**Calcium-binding mitochondrial carrier protein Aralar2 (I79_007859), Cricetulus griseus [G3HBM4]**

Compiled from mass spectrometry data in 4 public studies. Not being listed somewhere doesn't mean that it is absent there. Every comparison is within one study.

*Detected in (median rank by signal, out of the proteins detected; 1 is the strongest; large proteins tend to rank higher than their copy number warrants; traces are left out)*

• CHO-K1GS cells — #560 of 4700 (1 study)
• CHO-K1 cells — #1500 of 4400 (3 studies, 1000 to 1900)

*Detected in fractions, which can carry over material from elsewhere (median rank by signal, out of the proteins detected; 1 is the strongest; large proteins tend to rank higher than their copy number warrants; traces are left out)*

• CHO cells, subcellular fractions pooled — #1000 of 4600 (1 study)